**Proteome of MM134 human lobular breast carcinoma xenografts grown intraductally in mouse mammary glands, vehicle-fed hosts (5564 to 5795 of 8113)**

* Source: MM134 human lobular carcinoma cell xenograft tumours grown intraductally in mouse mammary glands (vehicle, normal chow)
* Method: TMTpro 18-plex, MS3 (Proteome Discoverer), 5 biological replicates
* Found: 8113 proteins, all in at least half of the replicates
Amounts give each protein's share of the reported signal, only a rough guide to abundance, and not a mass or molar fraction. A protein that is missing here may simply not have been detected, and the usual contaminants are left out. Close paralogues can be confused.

Rank	Symbol	Matched species	Share (ppm)	Found in
5564	UTP25	Homo sapiens	26	5/5
5565	Macroh2a1	Mus musculus	26	5/5
5566	MARS2	Homo sapiens	26	5/5
5567	RBM6	Homo sapiens	26	5/5
5568	POLA1	Homo sapiens	26	5/5
5569	CAMK1D	Homo sapiens	26	5/5
5570	NOP16	Homo sapiens	26	5/5
5571	Rpl18	Mus musculus	26	5/5
5572	MED4	Homo sapiens	26	5/5
5573	Lrrc8c	Mus musculus	26	5/5
5574	Ndufs8	Mus musculus	26	5/5
5575	NUP58	Homo sapiens	26	5/5
5576	Cenpv	Mus musculus	26	5/5
5577	PRKAG1	Homo sapiens	26	3/5
5578	INPP5K	Homo sapiens	26	5/5
5579	Parvb	Mus musculus	26	5/5
5580	EIF2B5	Homo sapiens	26	5/5
5581	WNK4	Homo sapiens	26	5/5
5582	Gsta3	Mus musculus	26	5/5
5583	Casp1	Mus musculus	26	5/5
5584	Cdh5	Mus musculus	26	5/5
5585	IPO8	Homo sapiens	26	5/5
5586	CLIC4	Homo sapiens	26	5/5
5587	Cpm	Mus musculus	26	5/5
5588	Snrpa	Mus musculus	26	5/5
5589	ITPA	Homo sapiens	26	5/5
5590	ZNF385A	Homo sapiens	26	5/5
5591	ACOX3	Homo sapiens	26	5/5
5592	Ppp6r3	Mus musculus	26	5/5
5593	ZNF800	Homo sapiens	26	5/5
5594	BRD9	Homo sapiens	26	3/5
5595	Fv4	Mus musculus	26	5/5
5596	MTMR12	Homo sapiens	26	5/5
5597	RAB8B	Homo sapiens	26	5/5
5598	Ndufaf3	Mus musculus	26	5/5
5599	FANCI	Homo sapiens	26	5/5
5600	VGLL4	Homo sapiens	26	5/5
5601	Esam	Mus musculus	26	5/5
5602	EHMT2	Homo sapiens	26	5/5
5603	Pcnp	Mus musculus	26	5/5
5604	Ltbp4	Mus musculus	26	5/5
5605	NCBP2	Homo sapiens	26	5/5
5606	Nmt2	Mus musculus	26	5/5
5607	Galnt1	Mus musculus	26	5/5
5608	Sil1	Mus musculus	26	5/5
5609	PPP3CB	Homo sapiens	26	3/5
5610	Galm	Mus musculus	26	5/5
5611	Dync1li1	Mus musculus	26	5/5
5612	Nudt7	Mus musculus	26	5/5
5613	CRLF3	Homo sapiens	26	5/5
5614	UBA5	Homo sapiens	26	5/5
5615	TLK1	Homo sapiens	26	5/5
5616	POP4	Homo sapiens	26	5/5
5617	TMEM120A	Homo sapiens	26	5/5
5618	TJAP1	Homo sapiens	26	5/5
5619	Mrpl11	Mus musculus	26	5/5
5620	ORC3	Homo sapiens	26	5/5
5621	KIFC1	Homo sapiens	26	5/5
5622	Fhl3	Mus musculus	26	5/5
5623	ASPSCR1	Homo sapiens	26	5/5
5624	Stard5	Mus musculus	26	5/5
5625	Dennd10	Mus musculus	26	5/5
5626	TUT1	Homo sapiens	26	5/5
5627	LGALS3	Homo sapiens	26	5/5
5628	Sarnp	Mus musculus	26	5/5
5629	KDM6A	Homo sapiens	26	5/5
5630	PAPSS2	Homo sapiens	26	5/5
5631	LIN52	Homo sapiens	26	5/5
5632	Nhlrc2	Mus musculus	26	5/5
5633	RSU1	Homo sapiens	26	5/5
5634	CISD2	Homo sapiens	26	5/5
5635	Pcna	Mus musculus	26	5/5
5636	HDAC7	Homo sapiens	26	5/5
5637	PPFIBP2	Homo sapiens	26	5/5
5638	SAMM50	Homo sapiens	25	5/5
5639	TOR1A	Homo sapiens	25	5/5
5640	DPH5	Homo sapiens	25	5/5
5641	Hdgfl2	Mus musculus	25	3/5
5642	PELO	Homo sapiens	25	4/5
5643	TSEN34	Homo sapiens	25	5/5
5644	Efr3a	Mus musculus	25	5/5
5645	INTS11	Homo sapiens	25	5/5
5646	ITPRID2	Homo sapiens	25	5/5
5647	DEF6	Homo sapiens	25	5/5
5648	ARMCX2	Homo sapiens	25	5/5
5649	Rars1	Mus musculus	25	5/5
5650	Ifit1	Mus musculus	25	5/5
5651	Mrtfa	Mus musculus	25	5/5
5652	NUP35	Homo sapiens	25	5/5
5653	YPEL5	Homo sapiens	25	5/5
5654	Hmox2	Mus musculus	25	5/5
5655	IFNGR1	Homo sapiens	25	5/5
5656	Ate1	Mus musculus	25	5/5
5657	Cd1d1	Mus musculus	25	5/5
5658	IGBP1	Homo sapiens	25	5/5
5659	KIAA1671	Homo sapiens	25	5/5
5660	BCL7B	Homo sapiens	25	5/5
5661	Lars1	Mus musculus	25	5/5
5662	PLA2G15	Homo sapiens	25	5/5
5663	ARHGDIB	Homo sapiens	25	5/5
5664	ZNF654	Homo sapiens	25	5/5
5665	RAPH1	Homo sapiens	25	5/5
5666	TRIM4	Homo sapiens	25	5/5
5667	Fnbp1	Mus musculus	25	5/5
5668	Ctbs	Mus musculus	25	5/5
5669	Cd109	Mus musculus	25	5/5
5670	MYBPC1	Homo sapiens	25	5/5
5671	ECHDC3	Homo sapiens	25	5/5
5672	TRMT2A	Homo sapiens	25	3/5
5673	SOAT1	Homo sapiens	25	5/5
5674	PPHLN1	Homo sapiens	25	5/5
5675	MYD88	Homo sapiens	25	5/5
5676	MED24	Homo sapiens	25	5/5
5677	ALG9	Homo sapiens	25	3/5
5678	SVIP	Homo sapiens	25	5/5
5679	MISP3	Homo sapiens	25	5/5
5680	Nherf2	Mus musculus	25	5/5
5681	ESRP2	Homo sapiens	25	5/5
5682	CAVIN1	Homo sapiens	25	5/5
5683	Ndufb8	Mus musculus	25	5/5
5684	TJP3	Homo sapiens	25	5/5
5685	FAM120A	Mus musculus	25	5/5
5686	EHBP1	Homo sapiens	25	5/5
5687	MCFD2	Homo sapiens	25	5/5
5688	Lrrc25	Mus musculus	25	5/5
5689	RFX3	Homo sapiens	25	5/5
5690	GALNS	Homo sapiens	25	5/5
5691	Diablo	Mus musculus	25	5/5
5692	RNF25	Homo sapiens	25	5/5
5693	PTBP2	Homo sapiens	25	5/5
5694	CBFB	Homo sapiens	25	5/5
5695	TIPIN	Homo sapiens	25	5/5
5696	Ppp2r1b	Mus musculus	25	5/5
5697	Eogt	Mus musculus	25	5/5
5698	MGP	Homo sapiens	25	5/5
5699	DNAJC10	Homo sapiens	25	5/5
5700	DXO	Homo sapiens	25	5/5
5701	ITPK1	Homo sapiens	24	5/5
5702	NRCAM	Homo sapiens	24	5/5
5703	XYLT2	Homo sapiens	24	5/5
5704	NTMT1	Homo sapiens	24	5/5
5705	Gls	Mus musculus	24	5/5
5706	UBL5	Homo sapiens	24	5/5
5707	DNAJC2	Homo sapiens	24	5/5
5708	AFG2B	Homo sapiens	24	5/5
5709	Csrp2	Mus musculus	24	3/5
5710	IQSEC1	Homo sapiens	24	5/5
5711	Ca5b	Mus musculus	24	5/5
5712	Ccdc91	Mus musculus	24	5/5
5713	Mapre3	Mus musculus	24	5/5
5714	Pdxk	Mus musculus	24	5/5
5715	Ecsit	Mus musculus	24	5/5
5716	DIP2B	Homo sapiens	24	5/5
5717	Cyp20a1	Mus musculus	24	5/5
5718	RFK	Homo sapiens	24	5/5
5719	Nelfe	Mus musculus	24	5/5
5720	SLC25A23	Homo sapiens	24	5/5
5721	GDPGP1	Homo sapiens	24	5/5
5722	SETD1A	Homo sapiens	24	3/5
5723	INPPL1	Homo sapiens	24	5/5
5724	ICA1	Homo sapiens	24	5/5
5725	ITGA3	Homo sapiens	24	5/5
5726	Ugt1a6	Mus musculus	24	5/5
5727	MRPL43	Homo sapiens	24	5/5
5728	CIAO2B	Homo sapiens	24	5/5
5729	Mrpl1	Mus musculus	24	5/5
5730	ANKZF1	Homo sapiens	24	5/5
5731	PEBP4	Homo sapiens	24	5/5
5732	STK24	Homo sapiens	24	5/5
5733	RAP1GAP2	Homo sapiens	24	5/5
5734	USF2	Homo sapiens	24	5/5
5735	RPL13	Homo sapiens	24	5/5
5736	Uqcrc1	Mus musculus	24	5/5
5737	Fhl2	Mus musculus	24	5/5
5738	SMAD2	Homo sapiens	24	5/5
5739	DNAJB11	Homo sapiens	24	5/5
5740	Coro7	Mus musculus	24	5/5
5741	Nsdhl	Mus musculus	24	5/5
5742	DOCK1	Homo sapiens	24	5/5
5743	APOBEC3F	Homo sapiens	24	5/5
5744	Abhd4	Mus musculus	24	5/5
5745	RARS2	Homo sapiens	24	5/5
5746	Ak2	Mus musculus	24	5/5
5747	TRMT10A	Homo sapiens	24	5/5
5748	Ifitm3	Mus musculus	24	5/5
5749	ENTPD6	Homo sapiens	24	5/5
5750	Slc12a2	Mus musculus	24	5/5
5751	Dhrs11	Mus musculus	24	5/5
5752	UEVLD	Homo sapiens	24	5/5
5753	RNF214	Homo sapiens	24	5/5
5754	RHEB	Homo sapiens	24	5/5
5755	CTNNA1	Homo sapiens	24	3/5
5756	PIP4K2A	Homo sapiens	24	5/5
5757	BRF1	Homo sapiens	24	5/5
5758	Me2	Mus musculus	24	5/5
5759	IFIT3	Homo sapiens	24	5/5
5760	EFNB1	Homo sapiens	24	5/5
5761	DHX35	Homo sapiens	24	5/5
5762	RBM19	Homo sapiens	24	5/5
5763	GBP2	Homo sapiens	24	5/5
5764	Vasn	Mus musculus	24	5/5
5765	AKT1	Homo sapiens	24	5/5
5766	UTP11	Homo sapiens	24	5/5
5767	Naxe	Mus musculus	24	5/5
5768	Dhrs7b	Mus musculus	24	5/5
5769	Uso1	Mus musculus	24	5/5
5770	ZPR1	Homo sapiens	24	5/5
5771	CDKAL1	Homo sapiens	24	5/5
5772	MKRN1	Homo sapiens	24	5/5
5773	ERCC4	Homo sapiens	24	5/5
5774	EPN3	Homo sapiens	24	5/5
5775	EOGT	Homo sapiens	24	5/5
5776	SIGIRR	Homo sapiens	24	5/5
5777	Dbnl	Mus musculus	24	5/5
5778	SYNGR2	Homo sapiens	24	5/5
5779	RRP7A	Homo sapiens	24	5/5
5780	Eef1e1	Mus musculus	24	5/5
5781	Gpt2	Mus musculus	24	5/5
5782	GEMIN6	Homo sapiens	24	3/5
5783	PHKA2	Homo sapiens	23	5/5
5784	PIGK	Homo sapiens	23	5/5
5785	Cfp	Mus musculus	23	5/5
5786	TRAPPC10	Homo sapiens	23	5/5
5787	Cfdp1	Mus musculus	23	5/5
5788	Mrpl37	Mus musculus	23	5/5
5789	Ckmt2	Mus musculus	23	5/5
5790	FBXO38	Homo sapiens	23	5/5
5791	SLC16A2	Homo sapiens	23	5/5
5792	USP19	Homo sapiens	23	5/5
5793	RNASEH2B	Homo sapiens	23	5/5
5794	KIF15	Homo sapiens	23	5/5
5795	Ptrh2	Mus musculus	23	5/5